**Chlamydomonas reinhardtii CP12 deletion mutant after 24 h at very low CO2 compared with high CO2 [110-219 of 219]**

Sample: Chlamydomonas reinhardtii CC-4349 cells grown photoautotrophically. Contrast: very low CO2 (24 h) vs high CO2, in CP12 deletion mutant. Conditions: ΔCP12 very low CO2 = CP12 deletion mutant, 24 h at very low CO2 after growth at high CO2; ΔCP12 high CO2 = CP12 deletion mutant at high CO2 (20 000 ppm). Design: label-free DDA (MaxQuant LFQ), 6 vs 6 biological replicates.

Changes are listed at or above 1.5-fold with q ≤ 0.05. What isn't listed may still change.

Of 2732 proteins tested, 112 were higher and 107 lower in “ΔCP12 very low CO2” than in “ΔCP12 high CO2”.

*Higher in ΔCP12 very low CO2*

| Gene name | Protein name | Factor | Consistent replicates |
| --- | --- | --- | --- |
| CHLRE_01g014350v5 | Glutaredoxin-dependent peroxiredoxin | 1.9× | 6/6 |
| CHLRE_01g035350v5 | enoyl-[acyl-carrier-protein] reductase | 1.9× | 6/6 |
| CHLRE_16g684750v5 | NADP-dependent oxidoreductase domain-containing protein | 1.9× | 6/6 |
| CHLRE_05g236050v5 | GRIP domain-containing protein | 1.9× | 3/3 |
| CHLRE_03g172500v5 | Ubiquinol oxidase | 1.9× | 5/5 |
| CHLRE_02g095600v5 | Uncharacterized protein | 1.9× | 6/6 |
| CHLRE_01g000900v5 | Uncharacterized protein | 1.9× | 6/6 |
| CHLRE_04g221550v5 | Uncharacterized protein | 1.9× | 6/6 |
| CHLRE_06g295400v5 | Mitochondrial carrier protein | 1.9× | 6/6 |
| CHLRE_08g382950v5 | Uncharacterized protein | 1.9× | 5/5 |
| CHLRE_12g549450v5 | Fumarylacetoacetase-like C-terminal domain-containing protein | 1.9× | 6/6 |
| CHLRE_13g562550v5 | NADPH:adrenodoxin oxidoreductase, mitochondrial | 1.8× | 6/6 |
| Cre07.g800769_4532.1.p |  | 1.8× | 6/6 |
| CHLRE_08g380300v5 | peptide-methionine (S)-S-oxide reductase | 1.8× | 4/4 |
| CHLRE_07g345500v5 | Uncharacterized protein | 1.8× | 6/6 |
| CHLRE_16g675650v5 | methylmalonate-semialdehyde dehydrogenase (CoA acylating) | 1.8× | 6/6 |
| CHLRE_05g232600v5 | Peptidase M11 gametolysin domain-containing protein | 1.8× | 6/6 |
| CHLRE_16g691800v5 | Flavodoxin-like domain-containing protein | 1.8× | 6/6 |
| CHLRE_06g285150v5 | L-ascorbate peroxidase | 1.8× | 3/3 |
| CHLRE_06g279400v5 | Carboxypeptidase | 1.8× | 6/6 |
| STT7 | Serine/threonine-protein kinase stt7, chloroplastic | 1.8× | 6/6 |
| CHLRE_09g407700v5 | Uncharacterized protein | 1.8× | 6/6 |
| CHLRE_03g171550v5 | CR042 protein | 1.8× | 5/5 |
| CHLRE_12g542300v5 | Uncharacterized protein | 1.8× | 6/6 |
| CHLRE_16g691552v5 | NADH:ubiquinone reductase (non-electrogenic) | 1.8× | 6/6 |
| CHLRE_12g534700v5 | peptidylprolyl isomerase | 1.8× | 6/6 |
| CHLRE_05g232150v5 | Glutamate dehydrogenase | 1.7× | 6/6 |
| CHLRE_17g743897v5 | thioredoxin-dependent peroxiredoxin | 1.7× | 6/6 |
| CHLRE_11g467755v5 | NAD(P)-binding domain-containing protein | 1.7× | 6/6 |
| CHLRE_06g279850v5 | NAD(P)-binding domain-containing protein | 1.7× | 6/6 |
| CHLRE_01g028101v5 | Uncharacterized protein | 1.7× | 6/6 |
| CHLRE_06g271700v5 | Peptidase M20 dimerisation domain-containing protein | 1.7× | 6/6 |
| CHLRE_09g394547v5 | CBM20 domain-containing protein | 1.7× | 6/6 |
| CHLRE_04g215600v5 | Thiol methyltransferase 2 | 1.7× | 6/6 |
| CHLRE_17g723650v5 | acetyl-CoA C-acyltransferase | 1.7× | 6/6 |
| CHLRE_12g551800v5 | Nudix hydrolase domain-containing protein | 1.7× | 5/6 |
| CHLRE_12g508500v5 | Peptidase M20 dimerisation domain-containing protein | 1.7× | 6/6 |
| CHLRE_08g365632v5 | PPM-type phosphatase domain-containing protein | 1.7× | 6/6 |
| CHLRE_16g687300v5 | Uncharacterized protein | 1.7× | 6/6 |
| CHLRE_02g143667v5 | Plastid lipid-associated protein/fibrillin conserved domain-containing protein | 1.7× | 5/5 |
| CHLRE_15g638400v5 | UspA domain-containing protein | 1.6× | 6/6 |
| CHLRE_16g678851v5 | PsbP C-terminal domain-containing protein | 1.6× | 6/6 |
| CHLRE_03g197650v5 | Plastid lipid-associated protein/fibrillin conserved domain-containing protein | 1.6× | 6/6 |
| CHLRE_12g495850v5 | 3-oxoacyl-[acyl-carrier-protein] reductase | 1.6× | 6/6 |
| CHLRE_06g303300v5 | Peptidyl-prolyl cis-trans isomerase CYP38-like PsbQ-like domain-containing protein | 1.6× | 6/6 |
| CHLRE_06g278750v5 | Uncharacterized protein | 1.6× | 6/6 |
| CHLRE_02g145800v5 | Malate dehydrogenase | 1.6× | 6/6 |
| Cre10.g452900_4532.1.p |  | 1.6× | 6/6 |
| CHLRE_11g476550v5 | Enoyl reductase (ER) domain-containing protein | 1.6× | 6/6 |
| CHLRE_03g154950v5 | Uncharacterized protein | 1.6× | 6/6 |
| CHLRE_06g304350v5 | Uncharacterized protein | 1.6× | 6/6 |
| CHLRE_09g407250v5 | Uncharacterized protein | 1.6× | 6/6 |
| CHLRE_13g561850v5 | Carbohydrate kinase PfkB domain-containing protein | 1.5× | 6/6 |
| CHLRE_09g415600v5 | CBM20 domain-containing protein | 1.5× | 6/6 |
| CHLRE_14g623000v5 | Uncharacterized protein | 1.5× | 6/6 |
| CHLRE_02g093650v5 | Uncharacterized protein | 1.5× | 6/6 |
| CHLRE_19g750847v5 | Band 7 domain-containing protein | 1.5× | 6/6 |

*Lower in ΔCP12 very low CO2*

| Gene or accession | Description | Factor | Consistent replicates |
| --- | --- | --- | --- |
| CHLRE_10g459500v5 | Nucleolar GTP-binding protein 1 | 1.9× | 6/6 |
| CHLRE_06g306300v5 | Mg-protoporphyrin IX chelatase | 1.9× | 6/6 |
| Cre09.g396300_4532.1.p |  | 1.8× | 6/6 |
| CHLRE_16g663900v5 | Porphobilinogen deaminase, chloroplastic | 1.8× | 6/6 |
| CHLRE_02g095200v5 | ABC transporter domain-containing protein | 1.8× | 3/3 |
| CHLRE_04g231026v5 | Chromo domain-containing protein | 1.8× | 6/6 |
| CHLRE_07g341850v5 | Translation initiation factor IF-2, chloroplastic | 1.8× | 6/6 |
| CHLRE_03g207700v5 | Uncharacterized protein | 1.8× | 6/6 |
| CHLRE_16g659950v5 | Uncharacterized protein | 1.8× | 6/6 |
| CHLRE_16g673617v5 | Prokaryotic-type class I peptide chain release factors domain-containing protein | 1.8× | 5/5 |
| CHLRE_02g073700v5 | Uroporphyrinogen decarboxylase | 1.8× | 6/6 |
| CreCp.g802297_4532.1.p |  | 1.8× | 5/6 |
| CHLRE_07g350500v5 | valine--tRNA ligase | 1.7× | 6/6 |
| CHLRE_10g423650v5 | Large ribosomal subunit protein uL11c | 1.7× | 6/6 |
| CHLRE_09g395880v5 | Uncharacterized protein | 1.7× | 4/4 |
| CHLRE_12g546050v5 | 1-deoxy-D-xylulose-5-phosphate reductoisomerase | 1.7× | 6/6 |
| CHLRE_19g750547v5 | NADH:ubiquinone reductase (non-electrogenic) | 1.7× | 6/6 |
| Cre07.g356350_4532.3.p |  | 1.7× | 6/6 |
| CHLRE_10g452450v5 | Uncharacterized protein | 1.7× | 6/6 |
| CHLRE_09g397549v5 | GBF-interacting protein 1 N-terminal domain-containing protein | 1.7× | 5/6 |
| CHLRE_16g683550v5 | Methionine synthase reductase | 1.7× | 6/6 |
| CHLRE_11g478800v5 | Uncharacterized protein | 1.7× | 6/6 |
| Cre08.g382350_4532.2.p |  | 1.7× | 5/6 |
| CHLRE_08g372950v5 | 4-hydroxy-3-methylbut-2-enyl diphosphate reductase | 1.7× | 6/6 |
| CreCp.g802329_4532.1.p |  | 1.7× | 6/6 |
| CHLRE_11g477850v5 | Uncharacterized protein | 1.7× | 6/6 |
| CHLRE_12g514050v5 | glutamate synthase (ferredoxin) | 1.7× | 6/6 |
| CHLRE_01g001550v5 | Translation initiation factor IF-3 | 1.7× | 6/6 |
| CHLRE_17g707900v5 | Uncharacterized protein | 1.6× | 6/6 |
| CHLRE_17g741450v5 | Uncharacterized protein | 1.6× | 5/6 |
| CHLRE_01g016528v5 | Probable bifunctional methylthioribulose-1-phosphate dehydratase/enolase-phosphatase E1 | 1.6× | 6/6 |
| CHLRE_16g691450v5 | Uncharacterized protein | 1.6× | 6/6 |
| CHLRE_12g517900v5 | Protein translocase subunit SecA | 1.6× | 6/6 |
| CHLRE_17g701700v5 | Uncharacterized protein | 1.6× | 6/6 |
| CHLRE_16g658526v5 | Uncharacterized protein | 1.6× | 6/6 |
| CHLRE_14g612450v5 | Large ribosomal subunit protein uL15/eL18 domain-containing protein | 1.6× | 6/6 |
| CreCp.g802331_4532.1.p |  | 1.6× | 6/6 |
| CHLRE_10g433000v5 | glycine--tRNA ligase | 1.6× | 5/6 |
| CreCp.g802310_4532.1.p |  | 1.6× | 6/6 |
| CHLRE_10g430501v5 | PB1 domain-containing protein | 1.6× | 6/6 |
| CHLRE_16g652100v5 | Methionine aminopeptidase 2 | 1.6× | 5/5 |
| CHLRE_12g529651v5 | 60S ribosomal protein L7a | 1.5× | 6/6 |
| CHLRE_04g222700v5 | Elongation factor 3 | 1.5× | 6/6 |
| CHLRE_36g759747v5 | Uncharacterized protein | 1.5× | 6/6 |
| CHLRE_06g293950v5 | Serine hydroxymethyltransferase | 1.5× | 6/6 |
| CHLRE_13g564250v5 | Eukaryotic translation initiation factor 3 subunit A | 1.5× | 6/6 |
| GSA | Glutamate-1-semialdehyde 2,1-aminomutase, chloroplastic | 1.5× | 5/6 |
| CHLRE_01g001100v5 | Uncharacterized protein | 1.5× | 6/6 |
| CHLRE_13g568900v5 | Uncharacterized protein | 1.5× | 6/6 |
| CHLRE_04g217550v5 | Eukaryotic translation initiation factor 3 subunit C | 1.5× | 6/6 |
| CreCp.g802299_4532.1.p |  | 1.5× | 6/6 |
| CHLRE_01g039300v5 | Polyadenylate-binding protein | 1.5× | 6/6 |
| CHLRE_03g177200v5 | RRM domain-containing protein | 1.5× | 6/6 |